== protein disulfide-isomerase (I79_021203), Cricetulus griseus ==

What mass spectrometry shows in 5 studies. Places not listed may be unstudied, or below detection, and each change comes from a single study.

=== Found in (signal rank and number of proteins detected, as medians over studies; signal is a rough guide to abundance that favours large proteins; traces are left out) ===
CHO cells  #230 of 1100 (1 study)
CHO-K1GS cells  #910 of 4700 (1 study)
CHO-K1 cells  #890 of 3700 (4 studies, 270 to 2300)